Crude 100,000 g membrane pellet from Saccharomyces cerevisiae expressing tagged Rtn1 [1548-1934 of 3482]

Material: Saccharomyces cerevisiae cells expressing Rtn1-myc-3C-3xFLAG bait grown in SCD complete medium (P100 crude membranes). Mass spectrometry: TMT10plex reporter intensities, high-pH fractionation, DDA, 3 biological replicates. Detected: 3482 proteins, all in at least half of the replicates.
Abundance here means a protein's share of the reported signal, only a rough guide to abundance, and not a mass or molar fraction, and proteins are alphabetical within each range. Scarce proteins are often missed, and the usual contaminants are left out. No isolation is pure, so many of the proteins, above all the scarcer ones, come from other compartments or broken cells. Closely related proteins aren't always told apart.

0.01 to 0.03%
AAC3 (ADP,ATP carrier protein 3): known location: mitochondrion; AAT1 (Aspartate aminotransferase, mitochondrial): known location: mitochondrion; ABF1 (ARS-binding factor 1): known location: nucleus; ADE2 (Phosphoribosylaminoimidazole carboxylase); AIM3 (Altered inheritance of mitochondria protein 3): known location: membrane raft; AIM41 (Altered inheritance of mitochondria protein 41, mitochondrial): known location: mitochondrion; AIM46 (Altered inheritance of mitochondria protein 46, mitochondrial): known location: mitochondrion; AIM6 (Altered inheritance of mitochondria protein 6); AKR1 (Palmitoyltransferase AKR1): known location: early endosome membrane and Golgi; APE1 (Vacuolar aminopeptidase 1): known location: vacuole; APM3 (AP-3 complex subunit mu): known location: Golgi and cytoplasmic vesicle membrane; APM4 (AP-2 complex subunit mu): known location: membrane and clathrin-coated pit; ARO10 (Transaminated amino acid decarboxylase): known location: cytoplasm; ARP9 (Actin-like protein ARP9): known location: nucleus; ATF1 (Alcohol O-acetyltransferase 1): known location: lipid droplet and endoplasmic reticulum; ATF2 (Alcohol O-acetyltransferase 2): known location: lipid droplet and endoplasmic reticulum; ATG21 (Autophagy-related protein 21): known location: cytoplasm and vacuole; ATP11 (Protein ATP11, mitochondrial): known location: mitochondrion; ATP17 (ATP synthase subunit f, mitochondrial): known location: mitochondrion; AVO1 (Target of rapamycin complex 2 subunit AVO1): known location: cell membrane and vacuole; AVT6 (Vacuolar amino acid transporter 6): known location: vacuole; AXL1 (Putative protease AXL1): known location: bud neck; BAT1 (Branched-chain-amino-acid aminotransferase, mitochondrial): known location: mitochondrion; BCP1 (Protein BCP1): known location: cytoplasm and nucleus.
BDH1 ((R,R)-butanediol dehydrogenase): known location: cytoplasm; BDP1 (Transcription factor TFIIIB component B''): known location: nucleus; BIR1 (Chromosomal passenger complex protein BIR1); BNA4 (Kynurenine 3-monooxygenase): known location: mitochondrion; BUL2 (Ubiquitin ligase-binding protein BUL2): known location: cytoplasm; CAB2 (Phosphopantothenate--cysteine ligase CAB2): known location: cytoplasm and nucleus; CAB3 (Coenzyme A biosynthesis protein 3): known location: cytoplasm; CAF120 (CCR4-NOT transcriptional complex subunit CAF120): known location: cytoplasm and nucleus; CAF130 (Protein CAF130): known location: cytoplasm and nucleus; CAF40 (Protein CAF40): known location: cytoplasm and nucleus; CAP1 (F-actin-capping protein subunit alpha): known location: cytoplasm and cytoskeleton; CAT5 (5-demethoxyubiquinone hydroxylase, mitochondrial): known location: mitochondrion; CBC2 (Nuclear cap-binding protein subunit 2): known location: nucleus and cytoplasm; CBP6 (Cytochrome B pre-mRNA-processing protein 6): known location: mitochondrion; CCA1 (CCA tRNA nucleotidyltransferase, mitochondrial): known location: mitochondrion and cytoplasm; CCH1 (Calcium-channel protein CCH1): known location: cell membrane; CCL1 (Cyclin CCL1); CCP1 (Cytochrome c peroxidase, mitochondrial): known location: mitochondrion; CDC16 (Anaphase-promoting complex subunit CDC16): known location: nucleus; CDC42 (Cell division control protein 42): known location: cell membrane; CEX1 (Cytoplasmic export protein 1): known location: cytoplasm; CHS2 (Chitin synthase 2): known location: membrane; CIN8 (Kinesin-like protein CIN8): known location: cytoplasm and cytoskeleton; CKB1 (Casein kinase II subunit beta).
CKB2 (Casein kinase II subunit beta'); CKI1 (Choline kinase): known location: cytoplasm; CMP2 (Serine/threonine-protein phosphatase 2B catalytic subunit A2); CNA1 (Serine/threonine-protein phosphatase 2B catalytic subunit A1); CNS1 (Hsp70/Hsp90 co-chaperone CNS1): known location: cytoplasm; COA6 (Cytochrome c oxidase assembly factor 6): known location: cytoplasm and nucleus; COG6 (Conserved oligomeric Golgi complex subunit 6): known location: Golgi; COG8 (Conserved oligomeric Golgi complex subunit 8): known location: Golgi; COQ5 (2-methoxy-6-polyprenyl-1,4-benzoquinol methylase, mitochondrial): known location: mitochondrion; COX5B (Cytochrome c oxidase subunit 5B, mitochondrial): known location: mitochondrion; CPA1 (Carbamoyl phosphate synthase arginine-specific small chain): known location: cytoplasm; CPR3 (Peptidyl-prolyl cis-trans isomerase C, mitochondrial): known location: mitochondrion; CRM2 (Homeostatic regulator of DAG): known location: vacuole and mitochondrion; CSC1 (Calcium permeable stress-gated cation channel 1): known location: membrane; CST6 (ATF/CREB activator 2): known location: nucleus; CTF18 (Chromosome transmission fidelity protein 18): known location: nucleus; CTK2 (CTD kinase subunit beta): known location: nucleus and nucleolus; CTR1 (Copper transport protein CTR1): known location: cell membrane; CUE1 (Coupling of ubiquitin conjugation to ER degradation protein 1): known location: endoplasmic reticulum; CUE3 (RQC trigger complex subunit CUE3): known location: cytoplasm; CWC22 (Pre-mRNA-splicing factor CWC22): known location: cytoplasm and nucleus; DAM1 (DASH complex subunit DAM1): known location: nucleus and cytoplasm; DCP1 (mRNA-decapping enzyme subunit 1): known location: cytoplasm and p-body; DDP1 (Diphosphoinositol polyphosphate phosphohydrolase DDP1): known location: cytoplasm and nucleus.
DFG5 (Mannan endo-1,6-alpha-mannosidase DFG5): known location: cell membrane; DGA1 (Diacylglycerol O-acyltransferase 1): known location: lipid droplet and endoplasmic reticulum; DOA1 (Protein DOA1): known location: nucleus and cytoplasm; DUO1 (DASH complex subunit DUO1): known location: nucleus and cytoplasm; DUR1,2 (Urea amidolyase); DUS3 (tRNA-dihydrouridine(47) synthase [NAD(P)(+)]): known location: cytoplasm and nucleus; DYN2 (Dynein light chain 1, cytoplasmic): known location: cytoplasm and cytoskeleton; ELO1 (Fatty acid elongase 1): known location: endoplasmic reticulum; ELO3 (Fatty acid elongase 3): known location: endoplasmic reticulum; EMC10 (Endoplasmic reticulum membrane protein complex subunit 10): known location: endoplasmic reticulum; EMC4 (ER membrane protein complex subunit 4): known location: endoplasmic reticulum; EMC5 (ER membrane protein complex subunit 5): known location: endoplasmic reticulum; ERG25 (C-4 methylsterol oxidase ERG25): known location: endoplasmic reticulum; ERJ5 (ER-localized J domain-containing protein 5): known location: endoplasmic reticulum; ERP2 (Protein ERP2): known location: endoplasmic reticulum; ERP5 (Protein ERP5): known location: endoplasmic reticulum; ESL2 (EST/SMG-like protein 2): known location: cytoplasm and nucleus; EUG1 (Protein disulfide-isomerase EUG1): known location: endoplasmic reticulum; EXP1 (ER export of PMA1 protein 1): known location: endoplasmic reticulum and cytoplasmic vesicle; FAR3 (Factor arrest protein 3): known location: endoplasmic reticulum; FIP1 (Pre-mRNA polyadenylation factor FIP1): known location: nucleus; FKH1 (Fork head protein homolog 1): known location: nucleus and cytoplasm; FMP10 (Uncharacterized mitochondrial membrane protein FMP10): known location: mitochondrion; FOL2 (GTP cyclohydrolase 1).
FUN26 (Nucleoside transporter FUN26): known location: membrane; FZO1 (Mitofusin FZO1): known location: mitochondrion; GAD1 (Glutamate decarboxylase); GCD1 (Translation initiation factor eIF2B subunit gamma): known location: cytoplasm and cytosol; GDE1 (Glycerophosphocholine phosphodiesterase GDE1): known location: cytoplasm; GET1 (Golgi to ER traffic protein 1): known location: endoplasmic reticulum and Golgi; GET4 (Golgi to ER traffic protein 4): known location: cytoplasm; GIR2 (Protein GIR2); GMC1 (Putative multicopper oxidase GMC1); GPA2 (Guanine nucleotide-binding protein alpha-2 subunit): known location: cell membrane; GPI16 (GPI transamidase component GPI16): known location: endoplasmic reticulum; GSC2 (1,3-beta-glucan synthase component GSC2): known location: membrane; GTT3 (Glutathione transferase 3): known location: nucleus; GYL1 (Probable GTPase-activating protein GYL1): known location: cytoplasm and bud; GYP5 (GTPase-activating protein GYP5): known location: cytoplasm and bud; HAL9 (Halotolerance protein 9): known location: cytoplasm and nucleus; HAP1 (Heme-responsive zinc finger transcription factor HAP1): known location: nucleus; HCS1 (DNA polymerase alpha-associated DNA helicase A): known location: cytoplasm and nucleus; HIS6 (1-(5-phosphoribosyl)-5-[(5-phosphoribosylamino)methylideneamino] imidazole-4-carboxamide isomerase): known location: cytoplasm; HOL1 (Protein HOL1): known location: membrane; HSF1 (Heat shock transcription factor): known location: nucleus; IMG1 (Large ribosomal subunit protein bL19m): known location: mitochondrion; IMG2 (Large ribosomal subunit protein mL49): known location: mitochondrion; IMP2' (Sugar utilization regulatory protein IMP2).
IMP3 (U3 small nucleolar ribonucleoprotein protein IMP3): known location: nucleus and nucleolus; INP51 (Phosphatidylinositol 4,5-bisphosphate 5-phosphatase INP51): known location: cytoplasm and cytoskeleton; IRC24 (Benzil reductase ((S)-benzoin forming) IRC24); IRC5 (Uncharacterized ATP-dependent helicase IRC5): known location: nucleus; IRE1 (Serine/threonine-protein kinase/endoribonuclease IRE1): known location: endoplasmic reticulum; ISC1 (Inositol phosphosphingolipids phospholipase C): known location: endoplasmic reticulum and mitochondrion; ISW2 (ISWI chromatin-remodeling complex ATPase ISW2): known location: nucleus; IVY1 (Protein IVY1): known location: vacuole; JEM1 (DnaJ-like chaperone JEM1): known location: endoplasmic reticulum and nucleus; JIP4 (Uncharacterized protein JIP4); KAP95 (Importin subunit beta-1): known location: cytoplasm and nucleus; KIN3 (Serine/threonine-protein kinase KIN3); KOG1 (Target of rapamycin complex 1 subunit KOG1): known location: cell membrane and vacuole; KSP1 (Serine/threonine-protein kinase KSP1): known location: nucleus; LAC1 (Ceramide synthase LAC1): known location: endoplasmic reticulum; LAM6 (Membrane-anchored lipid-binding protein LAM6): known location: endoplasmic reticulum; LAP3 (Cysteine proteinase 1, mitochondrial): known location: cytoplasm and mitochondrion; LCB5 (Sphingoid long chain base kinase 5): known location: Golgi; LEM3 (Phospholipid-transporting ATPase accessory subunit LEM3): known location: cell membrane; LMO1 (ELMO family protein LMO1): known location: cytoplasm and mitochondrion; LOC1 (60S ribosomal subunit assembly/export protein LOC1): known location: nucleus and nucleolus; MAS1 (Mitochondrial-processing peptidase subunit beta): known location: mitochondrion; MBA1 (Inner membrane mitoribosome receptor MBA1, mitochondrial): known location: mitochondrion; MCA1 (Metacaspase-1): known location: cytoplasm and nucleus.
MCM3 (DNA replication licensing factor MCM3): known location: nucleus; MCP2 (ABC1 family protein MCP2): known location: mitochondrion; MCY1 (Putative mitochondrial cysteine synthase): known location: mitochondrion; MDR1 (GTPase-activating protein GYP2): known location: cytoplasm; MDS3 (Negative regulator of sporulation MDS3): known location: cytoplasm; MDY2 (Ubiquitin-like protein MDY2): known location: cytoplasm and cytosol; MEU1 (S-methyl-5'-thioadenosine phosphorylase): known location: cytoplasm and nucleus; MGA2 (Protein MGA2): known location: membrane; MGS1 (DNA-dependent ATPase MGS1): known location: nucleus; MHR1 (Large ribosomal subunit protein mL67): known location: nucleus and mitochondrion; MIC27 (MICOS complex subunit MIC27): known location: mitochondrion; MKS1 (Negative regulator of RAS-cAMP pathway): known location: nucleus; MLH1 (DNA mismatch repair protein MLH1): known location: nucleus; MMM1 (Maintenance of mitochondrial morphology protein 1): known location: endoplasmic reticulum; MNL2 (Putative endoplasmic reticulum mannosidase MNL2): known location: endoplasmic reticulum; MNR2 (Manganese resistance protein MNR2): known location: membrane; MPP6 (M-phase phosphoprotein 6 homolog): known location: nucleus; MRL1 (Mannose 6-phosphate receptor-like protein 1): known location: Golgi and endosome membrane; MRP1 (Small ribosomal subunit protein mS43): known location: mitochondrion; MRP4 (Small ribosomal subunit protein uS2m): known location: mitochondrion; MRPL1 (Large ribosomal subunit protein uL1m): known location: mitochondrion; MRPL11 (Large ribosomal subunit protein uL10m): known location: mitochondrion; MRPL24 (Large ribosomal subunit protein bL28m): known location: mitochondrion; MRPL27 (Large ribosomal subunit protein mL41): known location: mitochondrion.
MRPL28 (Large ribosomal subunit protein mL40): known location: mitochondrion; MRPL33 (Large ribosomal subunit protein uL30m): known location: mitochondrion; MRPL35 (Large ribosomal subunit protein mL38): known location: mitochondrion; MRPS17 (Small ribosomal subunit protein uS17m): known location: mitochondrion; MRPS8 (Small ribosomal subunit protein uS8m): known location: mitochondrion; MRS6 (Rab proteins geranylgeranyltransferase component A); MST28 (Multicopy suppressor of SEC21 protein 28): known location: endoplasmic reticulum and Golgi; MTC4 (Maintenance of telomere capping protein 4): known location: membrane and cytoplasm; MUK1 (Protein MUK1): known location: cytoplasm; NAB6 (RNA-binding protein NAB6): known location: cytoplasm; NAM7 (ATP-dependent helicase NAM7): known location: cytoplasm; NAP1 (Nucleosome assembly protein): known location: cytoplasm and nucleus; NCA2 (Nuclear control of ATPase protein 2): known location: mitochondrion; NCR1 (NPC intracellular sterol transporter 1-related protein 1): known location: vacuole; NDC80 (Kinetochore protein NDC80): known location: nucleus and chromosome; NDI1 (Rotenone-insensitive NADH-ubiquinone oxidoreductase, mitochondrial): known location: mitochondrion; NGL2 (RNA exonuclease NGL2): known location: cytoplasm and nucleus; NHP6B (Non-histone chromosomal protein 6B): known location: nucleus and chromosome; NIF3 (NGG1-interacting factor 3): known location: mitochondrion; NMA1 (Nicotinamide/nicotinic acid mononucleotide adenylyltransferase 1): known location: cytoplasm and nucleus; NOC4 (Nucleolar complex protein 4): known location: nucleus and nucleolus; NOP15 (Ribosome biogenesis protein 15): known location: cytoplasm and nucleus; NPR3 (Nitrogen permease regulator 3): known location: vacuole; NYV1 (Vacuolar v-SNARE NYV1): known location: vacuole.
OMA1 (Mitochondrial metalloendopeptidase OMA1): known location: mitochondrion; OST3 (Dolichyl-diphosphooligosaccharide--protein glycosyltransferase subunit 3): known location: endoplasmic reticulum; PAA1 (Polyamine N-acetyltransferase 1): known location: cytoplasm; PAF1 (RNA polymerase II-associated protein 1): known location: nucleus and nucleoplasm; PAP2 (Poly(A) RNA polymerase protein 2): known location: nucleus; PBI2 (Protease B inhibitor 2): known location: cytoplasm; PBN1 (Protein PBN1): known location: endoplasmic reticulum; PCF11 (Protein PCF11): known location: nucleus; PEA2 (Protein PEA2); PEF1 (Peflin): known location: cytoplasm and nucleus; PEP12 (Syntaxin PEP12): known location: membrane; PEX13 (Peroxisomal membrane protein PEX13): known location: peroxisome; PEX19 (Peroxisomal membrane protein import receptor PEX19): known location: cytoplasm and peroxisome; PEX25 (Peroxisomal membrane protein PEX25): known location: peroxisome; PEX8 (Peroxisomal biogenesis factor 8): known location: peroxisome; PGA2 (Processing of GAS1 and ALP protein 2): known location: endoplasmic reticulum and nucleus; PIB2 (Glutamine sensor PIB2): known location: vacuole; PIS1 (CDP-diacylglycerol--inositol 3-phosphatidyltransferase): known location: microsome membrane and endoplasmic reticulum; PMT6 (Dolichyl-phosphate-mannose--protein mannosyltransferase 6): known location: endoplasmic reticulum; PNS1 (Protein PNS1): known location: cell membrane; PPT1 (Serine/threonine-protein phosphatase T): known location: nucleus; PRC1 (Carboxypeptidase Y): known location: vacuole; PRE2 (Proteasome subunit beta type-5): known location: cytoplasm and nucleus; PRE3 (Proteasome subunit beta type-1): known location: cytoplasm and nucleus.
PRI1 (DNA primase small subunit); PRK1 (Actin-regulating kinase PRK1): known location: cytoplasm and cytoskeleton; PRP11 (Pre-mRNA-splicing factor PRP11): known location: nucleus; PRP2 (Pre-mRNA-splicing factor ATP-dependent RNA helicase-like protein PRP2): known location: nucleus; PRS1 (Ribose-phosphate pyrophosphokinase 1): known location: cytoplasm; PSR1 (Phosphatase PSR1): known location: cell membrane; PTC4 (Protein phosphatase 2C homolog 4); PTC7 (Protein phosphatase 2C homolog 7, mitochondrial): known location: mitochondrion; PTI1 (Protein PTI1): known location: nucleus; PTR2 (Peptide transporter PTR2): known location: membrane; PUN1 (Protein PUN1): known location: cell membrane; RAD1 (DNA repair protein RAD1): known location: nucleus; RAD26 (DNA repair and recombination protein RAD26): known location: nucleus; RAD3 (General transcription and DNA repair factor IIH helicase subunit XPD/RAD3): known location: nucleus; RAD5 (DNA repair protein RAD5): known location: cytoplasm and nucleus; RAD52 (DNA repair and recombination protein RAD52): known location: nucleus; RAI1 (Decapping nuclease RAI1): known location: nucleus; RAX1 (Bud site selection protein RAX1): known location: cell membrane and bud neck; RBD2 (Rhomboid-type serine protease 2): known location: Golgi; RBS1 (RNA-binding suppressor of PAS kinase protein 1): known location: cytoplasm; RDL1 (Thiosulfate:glutathione sulfurtransferase): known location: mitochondrion; REB1 (DNA-binding protein REB1): known location: nucleus; REG1 (Resistance to glucose repression protein 1): known location: nucleus; RFC5 (Replication factor C subunit 5): known location: nucleus.
RIC1 (Guanine nucleotide exchange factor subunit RIC1): known location: Golgi; RIM11 (Serine/threonine-protein kinase RIM11/MSD1); RIO1 (Serine/threonine-protein kinase RIO1): known location: cytoplasm; RIP1 (Cytochrome b-c1 complex subunit Rieske, mitochondrial): known location: mitochondrion; RML2 (Large ribosomal subunit protein uL2m): known location: mitochondrion; RNA1 (Ran GTPase-activating protein 1): known location: cytoplasm; RNA14 (mRNA 3'-end-processing protein RNA14): known location: nucleus and cytoplasm; RPA12 (DNA-directed RNA polymerase I subunit RPA12): known location: nucleus and nucleolus; RPD3 (Histone deacetylase RPD3): known location: cytoplasm and nucleus; RPF2 (Ribosome biogenesis protein RPF2): known location: nucleus and nucleolus; RPN13 (26S proteasome regulatory subunit RPN13): known location: cytoplasm and nucleus; RPO26 (DNA-directed RNA polymerases I, II, and III subunit RPABC2): known location: cytoplasm and nucleus; RRM3 (ATP-dependent DNA helicase RRM3): known location: nucleus and chromosome; RRP43 (Exosome complex component RRP43): known location: cytoplasm and nucleus; RRP45 (Exosome complex component RRP45): known location: cytoplasm and nucleus; RSC1 (Chromatin structure-remodeling complex subunit RSC1): known location: nucleus; RSC2 (Chromatin structure-remodeling complex subunit RSC2): known location: nucleus; RSC30 (Chromatin structure-remodeling complex protein RSC30): known location: nucleus; RSC58 (Chromatin structure-remodeling complex protein RSC58): known location: nucleus; RSE1 (Pre-mRNA-splicing factor RSE1): known location: nucleus; RSM25 (Small ribosomal subunit protein mS23): known location: mitochondrion; RTN2 (Reticulon-like protein 2): known location: endoplasmic reticulum; SAK1 (SNF1-activating kinase 1): known location: cytoplasm; SAP1 (Protein SAP1).
SAP190 (SIT4-associating protein SAP190): known location: cytoplasm; SBE22 (Protein SBE22): known location: cytoplasm and Golgi; SCC4 (MAU2 chromatid cohesion factor homolog): known location: nucleus; SCH9 (Serine/threonine-protein kinase SCH9); SCO2 (Protein SCO2, mitochondrial): known location: mitochondrion; SCW10 (Probable family 17 glucosidase SCW10): known location: secreted and cell wall; SDH2 (Succinate dehydrogenase [ubiquinone] iron-sulfur subunit, mitochondrial): known location: mitochondrion; SDS22 (Protein phosphatase 1 regulatory subunit SDS22): known location: nucleus; SEC2 (Rab guanine nucleotide exchange factor SEC2): known location: bud neck and bud tip; SEC20 (Protein transport protein SEC20): known location: endoplasmic reticulum; SEC39 (Protein transport protein SEC39): known location: endoplasmic reticulum; SEN54 (tRNA-splicing endonuclease subunit SEN54): known location: nucleus and endomembrane system; SET1 (Histone-lysine N-methyltransferase, H3 lysine-4 specific): known location: nucleus and chromosome; SET3 (SET domain-containing protein 3); SFT1 (Protein transport protein SFT1): known location: Golgi; SGF29 (SAGA complex subunit SGF29): known location: nucleus; SGM1 (Protein SGM1): known location: Golgi; SHP1 (UBX domain-containing protein 1): known location: nucleus and cytoplasm; SIN4 (Mediator of RNA polymerase II transcription subunit 16): known location: nucleus; SIP5 (Protein SIP5): known location: cytoplasm; SLN1 (Osmosensing histidine protein kinase SLN1): known location: cell membrane; SLU7 (Pre-mRNA-splicing factor SLU7): known location: nucleus; SMC6 (Structural maintenance of chromosomes protein 6): known location: nucleus and chromosome; SMD1 (Small nuclear ribonucleoprotein Sm D1): known location: nucleus and cytoplasm.
SNF12 (Transcription regulatory protein SNF12): known location: nucleus; SNT1 (Probable DNA-binding protein SNT1): known location: nucleus; SNU71 (U1 small nuclear ribonucleoprotein component SNU71): known location: cytoplasm and nucleus; SNX4 (Sorting nexin-4): known location: cytoplasm and cytosol; SPT2 (Protein SPT2): known location: nucleus; SQS1 (Protein SQS1): known location: cytoplasm and nucleus; SRP102 (Signal recognition particle receptor subunit beta): known location: endoplasmic reticulum; SRP21 (Signal recognition particle subunit SRP21): known location: cytoplasm and nucleus; SSB2 (Ribosome-associated molecular chaperone SSB2): known location: cytoplasm; SSF1 (Ribosome biogenesis protein SSF1): known location: nucleus and nucleolus; SSK2 (MAP kinase kinase kinase SSK2); STE12 (Protein STE12): known location: nucleus; STE18 (Guanine nucleotide-binding protein subunit gamma): known location: membrane; STE2 (Pheromone alpha factor receptor): known location: cell membrane; STE23 (A-factor-processing enzyme): known location: membrane; SUM1 (Suppressor of mar1-1 protein): known location: nucleus; SUR7 (Protein SUR7): known location: cell membrane; SWI6 (Regulatory protein SWI6): known location: nucleus and cytoplasm; SWP1 (Dolichyl-diphosphooligosaccharide--protein glycosyltransferase subunit SWP1): known location: endoplasmic reticulum; SYF2 (Pre-mRNA-splicing factor SYF2): known location: nucleus; TAH11 (Cell division cycle protein CDT1): known location: cytoplasm and nucleus; TAN1 (tRNA acetyltransferase TAN1): known location: cytoplasm and nucleus; TCO89 (Target of rapamycin complex 1 subunit TCO89): known location: cell membrane and vacuole; TDA1 (Serine/threonine-protein kinase TDA1): known location: cytoplasm and nucleus.
TES1 (Peroxisomal acyl-coenzyme A thioester hydrolase 1): known location: peroxisome; TFC4 (Transcription factor tau 131 kDa subunit): known location: nucleus; TGL1 (Sterol esterase TGL1): known location: lipid droplet and membrane; TIM21 (Mitochondrial import inner membrane translocase subunit TIM21): known location: mitochondrion; TLG1 (t-SNARE affecting a late Golgi compartment protein 1): known location: Golgi and early endosome membrane; TMA16 (Translation machinery-associated protein 16): known location: nucleus; TNA1 (High-affinity nicotinic acid transporter): known location: membrane; TOP1 (DNA topoisomerase 1): known location: nucleus and nucleolus; TOS1 (Probable circularly permuted 1,3-beta-glucanase TOS1): known location: secreted and cell wall; TPN1 (Vitamin B6 transporter TPN1): known location: membrane; TPO4 (Polyamine transporter 4): known location: cell membrane; TRS130 (Trafficking protein particle complex II-specific subunit 130): known location: Golgi; TRS85 (Trafficking protein particle complex III-specific subunit 85): known location: preautophagosomal structure; TRX1 (Thioredoxin-1): known location: nucleus and cytoplasm; TRX2 (Thioredoxin-2): known location: cytoplasm and Golgi; TRX3 (Thioredoxin-3, mitochondrial): known location: mitochondrion; TSC11 (Target of rapamycin complex 2 subunit TSC11): known location: cell membrane and vacuole; TVP23 (Golgi apparatus membrane protein TVP23): known location: Golgi; UBC4 (Ubiquitin-conjugating enzyme E2 4); UBC6 (Ubiquitin-conjugating enzyme E2 6): known location: endoplasmic reticulum; UME6 (Transcriptional regulatory protein UME6): known location: nucleus; URA8 (CTP synthase 2): known location: cytoplasm; USE1 (Protein transport protein USE1): known location: endoplasmic reticulum; VAR1 (Small ribosomal subunit protein uS3m): known location: mitochondrion.
VBA4 (Vacuolar basic amino acid transporter 4): known location: vacuole; VHC1 (Vacuolar cation-chloride cotransporter 1): known location: vacuole; VHT1 (Vitamin H transporter): known location: cell membrane; VID30 (GID complex subunit 1): known location: nucleus and cytoplasm; VMA16 (V-type proton ATPase subunit c''): known location: vacuole; VPS3 (Vacuolar protein sorting-associated protein 3): known location: cytoplasm; VPS4 (Vacuolar protein sorting-associated protein 4): known location: endosome membrane; VPS51 (Vacuolar protein sorting-associated protein 51): known location: Golgi and endosome membrane; VPS53 (Vacuolar protein sorting-associated protein 53): known location: Golgi and endosome membrane; VPS62 (Vacuolar protein sorting-associated protein 62): known location: membrane; VPS74 (Vacuolar protein sorting-associated protein 74): known location: Golgi; VPS8 (Vacuolar protein sorting-associated protein 8): known location: Golgi; VRG4 (GDP-mannose transporter 1): known location: Golgi and cytoplasmic vesicle membrane; WHI3 (Protein WHI3); YAR1 (Ankyrin repeat-containing protein YAR1); YBP1 (YAP1-binding protein 1): known location: cytoplasm; YBR096W (Probable thioesterase YBR096W); YBR225W (Uncharacterized protein YBR225W); YBR287W (Uncharacterized transporter YBR287W): known location: membrane; YCL012C (UPF0357 protein YCL012C); YDR061W (Uncharacterized ABC transporter ATP-binding protein YDR061W): known location: mitochondrion; YDR239C (Uncharacterized protein YDR239C): known location: cytoplasm; YER156C (MYG1 protein YER156C); YGL108C (Uncharacterized protein YGL108C): known location: cytoplasm and cytosol.
YGL117W (Uncharacterized protein YGL117W); YKL033W-A (Probable pseudouridine-5'-phosphatase YKL033W-A); YKL063C (Uncharacterized protein YKL063C); YKL100C (Probable intramembrane protease YKL100C): known location: membrane and endoplasmic reticulum; YLL032C (KH domain-containing protein YLL032C): known location: cytoplasm; YLR001C (FAS1 domain-containing protein YLR001C): known location: vacuole; YLR287C (Uncharacterized protein YLR287C): known location: cytoplasm; YMC1 (Mitochondrial glycine transporter YMC1): known location: mitochondrion; YML020W (Uncharacterized protein YML020W); YML131W (Uncharacterized membrane protein YML131W): known location: membrane; YMR099C (Glucose-6-phosphate 1-epimerase); YMR209C (Uncharacterized protein YMR209C): known location: membrane; YMR295C (Uncharacterized protein YMR295C); YMR310C (Putative methyltransferase YMR310C): known location: nucleus; YNL040W (Putative alanyl-tRNA editing protein alaX); YNL108C (Uncharacterized protein YNL108C); YNL320W (Uncharacterized membrane protein YNL320W): known location: mitochondrion; YOR385W (Uncharacterized protein YOR385W): known location: cytoplasm; YOS9 (Protein OS-9 homolog): known location: endoplasmic reticulum; YPR114W (Uncharacterized TLC domain-containing protein YPR114W): known location: endoplasmic reticulum; YPR148C (Uncharacterized protein YPR148C): known location: cytoplasm; YPT10 (GTP-binding protein YPT10): known location: cell membrane and vesicle; YRA2 (RNA annealing protein YRA2): known location: nucleus; YRB1 (Ran-specific GTPase-activating protein 1): known location: cytoplasm and nucleus.
YSY6 (Protein YSY6): known location: membrane and endoplasmic reticulum; YVC1 (Calcium channel YVC1): known location: vacuole; ZRT2 (Zinc-regulated transporter 2): known location: membrane.